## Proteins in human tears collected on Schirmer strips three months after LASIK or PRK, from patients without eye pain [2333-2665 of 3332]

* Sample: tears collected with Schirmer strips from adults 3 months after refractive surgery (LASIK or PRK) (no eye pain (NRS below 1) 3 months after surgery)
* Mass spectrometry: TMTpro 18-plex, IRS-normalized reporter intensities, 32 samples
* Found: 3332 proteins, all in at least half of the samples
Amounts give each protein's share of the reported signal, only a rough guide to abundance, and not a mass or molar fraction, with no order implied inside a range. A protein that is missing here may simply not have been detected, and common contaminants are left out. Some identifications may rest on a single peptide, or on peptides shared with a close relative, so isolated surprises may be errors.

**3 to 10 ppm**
* Palmitoyl-protein thioesterase ABHD10, mitochondrial (ABHD10)
* Actin-binding LIM protein 1 (ABLIM1)
* 3-ketoacyl-CoA thiolase, peroxisomal (ACAA1)
* Medium-chain specific acyl-CoA dehydrogenase, mitochondrial (ACADM)
* Acyl-coenzyme A thioesterase 11 (ACOT11)
* Acyl-coenzyme A thioesterase 2, mitochondrial (ACOT2)
* Acyl-coenzyme A thioesterase 9, mitochondrial (ACOT9)
* Lysosomal acid phosphatase (ACP2)
* Actin-like protein 6A (ACTL6A)
* Disintegrin and metalloproteinase domain-containing protein 15 (ADAM15)
* Alpha-adducin (ADD1)
* Allograft inflammatory factor 1 (AIF1)
* Aldehyde dehydrogenase family 3 member B1 (ALDH3B1)
* Ankyrin repeat and MYND domain-containing protein 2 (ANKMY2)
* Ankyrin repeat and SAM domain-containing protein 1A (ANKS1A)
* Acidic leucine-rich nuclear phosphoprotein 32 family member E (ANP32E)
* AP-1 complex subunit gamma-like 2 (AP1G2)
* AP-1 complex subunit mu-1 (AP1M1)
* Apoptotic protease-activating factor 1 (APAF1)
* MICOS complex subunit MIC26 (APOO)
* DCC-interacting protein 13-alpha (APPL1)
* Serine/threonine-protein kinase A-Raf (ARAF)
* Brefeldin A-inhibited guanine nucleotide-exchange protein 2 (ARFGEF2)
* Rho GTPase-activating protein 5 (ARHGAP5)
* ADP-ribosylation factor-like protein 2 (ARL2)
* cAMP-regulated phosphoprotein 19 (ARPP19)
* Arf-GAP with SH3 domain, ANK repeat and PH domain-containing protein 2 (ASAP2)
* ATPase family AAA domain-containing protein 3A (ATAD3A)
* Arginyl-tRNA--protein transferase 1 (ATE1)
* Cysteine protease ATG4B (ATG4B)
* Sodium/potassium-transporting ATPase subunit beta-3 (ATP1B3)
* Plasma membrane calcium-transporting ATPase 1 (ATP2B1)
* Plasma membrane calcium-transporting ATPase 4 (ATP2B4)
* ATP synthase F(1) complex subunit epsilon, mitochondrial (ATP5F1E)
* V-type proton ATPase subunit B, kidney isoform (ATP6V1B1)
* N-acetyllactosaminide beta-1,3-N-acetylglucosaminyltransferase 2 (B3GNT2)
* BRISC and BRCA1-A complex member 2 (BABAM2)
* BAG family molecular chaperone regulator 5 (BAG5)
* Branched-chain-amino-acid aminotransferase, mitochondrial (BCAT2)
* BICD family-like cargo adapter 2 (BICDL2)
* Lys-63-specific deubiquitinase BRCC36 (BRCC3)
* Transcription factor BTF3 (BTF3)
* Complement C1q tumor necrosis factor-related protein 1 (C1QTNF1)
* Coiled-coil and C2 domain-containing protein 1A (CC2D1A)
* Cell cycle and apoptosis regulator protein 2 (CCAR2)
* Coiled-coil domain-containing protein 186 (CCDC186)
* Coiled-coil domain-containing protein 93 (CCDC93)
* CDP-diacylglycerol--inositol 3-phosphatidyltransferase (CDIPT)
* CDK5 regulatory subunit-associated protein 3 (CDK5RAP3)
* Complement factor H-related protein 2 (CFHR2)
* Cofilin-2 (CFL2)
* Properdin (CFP)
* Probable cytosolic iron-sulfur protein assembly protein CIAO1 (CIAO1)
* Clustered mitochondria protein homolog (CLUH)
* Calponin-3 (CNN3)
* CCR4-NOT transcription complex subunit 1 (CNOT1)
* Collagen alpha-3(IX) chain (COL9A3)
* COMM domain-containing protein 9 (COMMD9)
* Cytochrome c oxidase subunit 6B1 (COX6B1)
* Cytochrome c oxidase subunit 7A2, mitochondrial (COX7A2)
* Copine-4 (CPNE4)
* Carnitine O-palmitoyltransferase 2, mitochondrial (CPT2)
* Quinone oxidoreductase-like protein 1 (CRYZL1)
* Cystatin-M (CST6)
* C-terminal-binding protein 1 (CTBP1)
* Cullin-4B (CUL4B)
* Growth-regulated alpha protein (CXCL1)
* C-X-C motif chemokine 10 (CXCL10)
* Cytochrome c1, heme protein, mitochondrial (CYC1)
* Cytohesin-2 (CYTH2)
* DDB1- and CUL4-associated factor 8 (DCAF8)
* Deoxycytidylate deaminase (DCTD)
* Dynactin subunit 5 (DCTN5)
* Dynactin subunit 6 (DCTN6)
* Probable ATP-dependent RNA helicase DDX17 (DDX17)
* DENN domain-containing protein 4C (DENND4C)
* Dehydrogenase/reductase SDR family member 7B (DHRS7B)
* DnaJ homolog subfamily B member 9 (DNAJB9)
* Deoxyribonuclease-2-alpha (DNASE2)
* Dedicator of cytokinesis protein 1 (DOCK1)
* Protein DOP1B (DOP1B)
* Diphthine--ammonia ligase (DPH6)
* Dipeptidyl peptidase 8 (DPP8)
* Dihydropyrimidinase-related protein 2 (DPYSL2)
* Developmentally-regulated GTP-binding protein 1 (DRG1)
* Desmocollin-2 (DSC2)
* D-aminoacyl-tRNA deacylase 1 (DTD1)
* Dual specificity protein phosphatase 23 (DUSP23)
* Extracellular matrix protein 1 (ECM1)
* Pro-epidermal growth factor (EGF)
* Epidermal growth factor receptor (EGFR)
* Eukaryotic translation initiation factor 2A (EIF2A)
* Interferon-induced, double-stranded RNA-activated protein kinase (EIF2AK2)
* Translation initiation factor eIF2B subunit epsilon (EIF2B5)
* Elongator complex protein 1 (ELP1)
* Elongator complex protein 2 (ELP2)
* Echinoderm microtubule-associated protein-like 3 (EML3)
* Ectonucleotide pyrophosphatase/phosphodiesterase family member 3 (ENPP3)
* Epithelial cell adhesion molecule (EPCAM)
* Extended synaptotagmin-2 (ESYT2)
* Electron transfer flavoprotein-ubiquinone oxidoreductase, mitochondrial (ETFDH)
* FAS-associated factor 1 (FAF1)
* Phenylalanine--tRNA ligase alpha subunit (FARSA)
* F-box only protein 22 (FBXO22)
* F-box only protein 3 (FBXO3)
* NADPH:adrenodoxin oxidoreductase, mitochondrial (FDXR)
* Fer-1-like protein 6 (FER1L6)
* Fetuin-B (FETUB)
* Mitochondrial fission 1 protein (FIS1)
* Furin (FURIN)
* Ras GTPase-activating protein-binding protein 1 (G3BP1)
* N-acetylgalactosamine kinase (GALK2)
* Glutaryl-CoA dehydrogenase, mitochondrial (GCDH)
* GTP cyclohydrolase 1 feedback regulatory protein (GCHFR)
* Guanine deaminase (GDA)
* Glia maturation factor beta (GMFB)
* Glia maturation factor gamma (GMFG)
* Guanine nucleotide-binding protein G(q) subunit alpha (GNAQ)
* Golgi phosphoprotein 3-like (GOLPH3L)
* Glutathione peroxidase 2 (GPX2)
* GRIP1-associated protein 1 (GRIPAP1)
* Beta-adrenergic receptor kinase 1 (GRK2)
* Glutathione S-transferase theta-2 (GSTT2)
* HBS1-like protein (HBS1L)
* E3 ubiquitin-protein ligase HECTD3 (HECTD3)
* 3-hydroxyisobutyrate dehydrogenase, mitochondrial (HIBADH)
* Adenosine 5'-monophosphoramidase HINT3 (HINT3)
* Huntingtin-interacting protein 1-related protein (HIP1R)
* HLA class I histocompatibility antigen, C alpha chain (HLA-C)
* HLA class II histocompatibility antigen, DP beta 1 chain (HLA-DPB1)
* Hydroxymethylglutaryl-CoA synthase, cytoplasmic (HMGCS1)
* High mobility group nucleosome-binding domain-containing protein 3 (HMGN3)
* Heme oxygenase 2 (HMOX2)
* Heterogeneous nuclear ribonucleoprotein H3 (HNRNPH3)
* Hippocalcin-like protein 1 (HPCAL1)
* HCLS1-binding protein 3 (HS1BP3)
* Isocitrate dehydrogenase [NAD] subunit alpha, mitochondrial (IDH3A)
* Gamma-interferon-inducible lysosomal thiol reductase (IFI30)
* Cation-independent mannose-6-phosphate receptor (IGF2R)
* Immunoglobulin heavy variable 1-2 (IGHV1-2)
* Immunoglobulin heavy variable 1-46 (IGHV1-46)
* Immunoglobulin kappa variable 1-16 (IGKV1-16)
* Immunoglobulin kappa variable 1-27 (IGKV1-27)
* Immunoglobulin kappa variable 6D-21 (IGKV6D-21)
* Immunoglobulin lambda variable 7-43 (IGLV7-43)
* Inhibitor of nuclear factor kappa-B kinase subunit beta (IKBKB)
* NF-kappa-B essential modulator (IKBKG)
* ER lumen protein-retaining receptor 1 (KDELR1)
* KH domain-containing, RNA-binding, signal transduction-associated protein 1 (KHDRBS1)
* Ragulator complex protein LAMTOR1 (LAMTOR1)
* LEM domain-containing protein 2 (LEMD2)
* Lon protease homolog, mitochondrial (LONP1)
* Lysophospholipid acyltransferase 5 (LPCAT3)
* Alpha-2-macroglobulin receptor-associated protein (LRPAP1)
* Latent-transforming growth factor beta-binding protein 1 (LTBP1)
* Putative RNA-binding protein Luc7-like 2 (LUC7L2)
* Matrin-3 (MATR3)
* Membrane-bound glycerophospholipid O-acyltransferase 2 (MBOAT2)
* Methylcrotonoyl-CoA carboxylase beta chain, mitochondrial (MCCC2)
* MTOR-associated protein MEAK7 (MEAK7)
* Methyl-CpG-binding protein 2 (MECP2)
* MICAL-like protein 1 (MICALL1)
* Calcium uptake protein 1, mitochondrial (MICU1)
* GATOR2 complex protein MIOS (MIOS)
* Stromelysin-2 (MMP10)
* Methylmalonyl-CoA mutase, mitochondrial (MMUT)
* Molybdopterin synthase catalytic subunit (MOCS2)
* Mitochondrial carrier homolog 1 (MTCH1)
* Serine/threonine-protein kinase mTOR (MTOR)
* Diphosphomevalonate decarboxylase (MVD)
* Unconventional myosin-XVIIIa (MYO18A)
* Unconventional myosin-Vc (MYO5C)
* N-alpha-acetyltransferase 10 (NAA10)
* N-alpha-acetyltransferase 50 (NAA50)
* Putative neutrophil cytosol factor 1B (NCF1B)
* BOS complex subunit NCLN (NCLN)
* Nicastrin (NCSTN)
* Cytochrome c oxidase subunit NDUFA4 (NDUFA4)
* NADH dehydrogenase [ubiquinone] 1 alpha subcomplex subunit 9, mitochondrial (NDUFA9)
* Adaptin ear-binding coat-associated protein 2 (NECAP2)
* NACHT, LRR and PYD domains-containing protein 2 (NLRP2)
* 60S ribosomal export protein NMD3 (NMD3)
* Nephronectin (NPNT)
* Nuclear receptor-binding protein (NRBP1)
* NEDD8 ultimate buster 1 (NUB1)
* NudC domain-containing protein 2 (NUDCD2)
* NudC domain-containing protein 3 (NUDCD3)
* U8 snoRNA-decapping enzyme (NUDT16)
* 2'-5'-oligoadenylate synthase 3 (OAS3)
* Dynamin-like GTPase OPA1, mitochondrial (OPA1)
* ORM1-like protein 3 (ORMDL3)
* Ubiquitin thioesterase otulin (OTULIN)
* Esterase OVCA2 (OVCA2)
* Succinyl-CoA:3-ketoacid coenzyme A transferase 1, mitochondrial (OXCT1)
* Protein-arginine deiminase type-4 (PADI4)
* Protein mono-ADP-ribosyltransferase PARP10 (PARP10)
* Protein mono-ADP-ribosyltransferase PARP14 (PARP14)
* Protein PAXX (PAXX)
* Phenazine biosynthesis-like domain-containing protein (PBLD)
* Phosphoenolpyruvate carboxykinase [GTP], mitochondrial (PCK2)
* Prefoldin subunit 4 (PFDN4)
* Prefoldin subunit 5 (PFDN5)
* GPI-anchor transamidase component PIGS (PIGS)
* Putative phospholipase B-like 2 (PLBD2)
* DNA-directed RNA polymerase II subunit RPB2 (POLR2B)
* DNA-directed RNA polymerase II subunit RPB3 (POLR2C)
* Amidophosphoribosyltransferase (PPAT)
* RelA-associated inhibitor (PPP1R13L)
* Serine/threonine-protein phosphatase 2A 56 kDa regulatory subunit epsilon isoform (PPP2R5E)
* Calcineurin subunit B type 1 (PPP3R1)
* Serine/threonine-protein phosphatase 4 catalytic subunit (PPP4C)
* Serine/threonine-protein phosphatase 4 regulatory subunit 1 (PPP4R1)
* Protein kinase C alpha type (PRKCA)
* Prominin-2 (PROM2)
* Pre-mRNA-processing-splicing factor 8 (PRPF8)
* Ribose-phosphate pyrophosphokinase 1 (PRPS1)
* Protein prenyltransferase alpha subunit repeat-containing protein 1 (PTAR1)
* Tyrosine-protein phosphatase non-receptor type 1 (PTPN1)
* Receptor-type tyrosine-protein phosphatase eta (PTPRJ)
* Poly(U)-binding-splicing factor PUF60 (PUF60)
* Pregnancy zone protein (PZP)
* Ras-related protein Rab-12 (RAB12)
* Ras-related protein Rab-6A (RAB6A)
* Ras-related protein Rab-6B (RAB6B)
* Rab5 GDP/GTP exchange factor (RABGEF1)
* Geranylgeranyl transferase type-2 subunit beta (RABGGTB)
* Ras-related C3 botulinum toxin substrate 2 (RAC2)
* Ral GTPase-activating protein subunit alpha-2 (RALGAPA2)
* Regulator of chromosome condensation (RCC1)
* ATP-dependent DNA helicase Q1 (RECQL)
* GTP-binding protein Rheb (RHEB)
* Chaperone Ric-8A (RIC8A)
* Regulator of microtubule dynamics protein 1 (RMDN1)
* Ribonuclease pancreatic (RNASE1)
* Replication protein A 14 kDa subunit (RPA3)
* Ribulose-phosphate 3-epimerase (RPE)
* Large ribosomal subunit protein eL36 (RPL36)
* Scaffold attachment factor B2 (SAFB2)
* Sorting and assembly machinery component 50 homolog (SAMM50)
* Protein transport protein Sec23A (SEC23A)
* Semaphorin-3E (SEMA3E)
* Semaphorin-3G (SEMA3G)
* Sentrin-specific protease 8 (SENP8)
* Septin-11 (SEPTIN11)
* Septin-6 (SEPTIN6)
* Serpin B10 (SERPINB10)
* Serpin B13 (SERPINB13)
* Histone-lysine N-methyltransferase SETD7 (SETD7)
* Splicing factor 3A subunit 2 (SF3A2)
* Sideroflexin-1 (SFXN1)
* Small glutamine-rich tetratricopeptide repeat-containing protein alpha (SGTA)
* SH3 domain-binding protein 1 (SH3BP1)
* SH3 domain-containing kinase-binding protein 1 (SH3KBP1)
* Solute carrier family 13 member 2 (SLC13A2)
* ADP/ATP translocase 1 (SLC25A4)
* Stromal membrane-associated protein 1 (SMAP1)
* Acid sphingomyelinase-like phosphodiesterase 3b (SMPDL3B)
* Protein-lysine N-trimethyltransferase SMYD5 (SMYD5)
* Gamma-synuclein (SNCG)
* Putative small nuclear ribonucleoprotein G-like protein 15 (SNRPGP15)
* NHP2-like protein 1 (SNU13)
* Serine palmitoyltransferase 1 (SPTLC1)
* Translocon-associated protein subunit alpha (SSR1)
* Alpha-N-acetylgalactosaminide alpha-2,6-sialyltransferase 6 (ST6GALNAC6)
* Signal transducing adapter molecule 2 (STAM2)
* STAM-binding protein (STAMBP)
* Stromal interaction molecule 1 (STIM1)
* Serine/threonine-protein kinase 10 (STK10)
* Stathmin (STMN1)
* Stomatin-like protein 2, mitochondrial (STOML2)
* Syntaxin-4 (STX4)
* Succinate--CoA ligase [ADP-forming] subunit beta, mitochondrial (SUCLA2)
* Extracellular sulfatase Sulf-2 (SULF2)
* SUN domain-containing protein 2 (SUN2)
* Synapse-associated protein 1 (SYAP1)
* Synaptogyrin-1 (SYNGR1)
* Synaptotagmin-like protein 1 (SYTL1)
* TBC1 domain family member 22A (TBC1D22A)
* TBC1 domain family member 24 (TBC1D24)
* Tubulin-folding cofactor B (TBCB)
* Transducin beta-like protein 2 (TBL2)
* Transcobalamin-2 (TCN2)
* Trans-Golgi network integral membrane protein 2 (TGOLN2)
* Protein THEM6 (THEM6)
* tRNA (guanine(6)-N(2))-methyltransferase THUMP3 (THUMPD3)
* Fructose-2,6-bisphosphatase TIGAR (TIGAR)
* Mitochondrial import inner membrane translocase subunit TIM44 (TIMM44)
* Voltage-gated chloride channel TMC4 (TMC4)
* Lamina-associated polypeptide 2, isoform alpha (TMPO)
* Transmembrane protease serine 11D (TMPRSS11D)
* Mitochondrial import receptor subunit TOM70 (TOMM70)
* Tropomyosin alpha-1 chain (TPM1)
* TNF receptor-associated factor 2 (TRAF2)
* TRAF-type zinc finger domain-containing protein 1 (TRAFD1)
* Heat shock protein 75 kDa, mitochondrial (TRAP1)
* Trafficking protein particle complex subunit 11 (TRAPPC11)
* Trafficking protein particle complex subunit 2-like protein (TRAPPC2L)
* Trafficking protein particle complex subunit 6B (TRAPPC6B)
* Tripartite motif-containing protein 26 (TRIM26)
* Multifunctional methyltransferase subunit TRM112-like protein (TRMT112)
* CCA tRNA nucleotidyltransferase 1, mitochondrial (TRNT1)
* Tetraspanin-14 (TSPAN14)
* Tetraspanin-6 (TSPAN6)
* Tetraspanin-8 (TSPAN8)
* Titin (TTN)
* Splicing factor U2AF 65 kDa subunit (U2AF2)
* Ubiquitin-conjugating enzyme E2 G1 (UBE2G1)
* (E3-independent) E2 ubiquitin-conjugating enzyme (UBE2O)
* Ubiquitin-conjugating enzyme E2 Q1 (UBE2Q1)
* Ubiquitin-conjugating enzyme E2 R2 (UBE2R2)
* Ubiquitin-protein ligase E3A (UBE3A)
* Ubiquitin domain-containing protein UBFD1 (UBFD1)
* Protein unc-13 homolog B (UNC13B)
* Cytochrome b-c1 complex subunit 8 (UQCRQ)
* Ubiquitin carboxyl-terminal hydrolase 24 (USP24)
* Utrophin (UTRN)
* Guanine nucleotide exchange factor VAV2 (VAV2)
* Deubiquitinating protein VCPIP1 (VCPIP1)
* Vacuolar protein sorting-associated protein 11 homolog (VPS11)
* Vacuolar protein sorting-associated protein 16 homolog (VPS16)
* Vacuolar protein sorting-associated protein 18 homolog (VPS18)
* Vacuolar protein sorting-associated protein 28 homolog (VPS28)
* Vacuolar protein sorting-associated protein 33B (VPS33B)
* Vacuolar protein sorting-associated protein 37B (VPS37B)
* Vacuolar protein sorting-associated protein 51 homolog (VPS51)
* Vacuolar protein sorting-associated protein 52 homolog (VPS52)
* Vacuolar protein sorting-associated protein 53 homolog (VPS53)
* V-set domain-containing T-cell activation inhibitor 1 (VTCN1)
* WASH complex subunit 4 (WASHC4)
* WASH complex subunit 5 (WASHC5)
* Y-box-binding protein 3 (YBX3)
* Zinc-regulated GTPase metalloprotein activator 1B (ZNG1B)
* Zinc finger protein ZPR1 (ZPR1)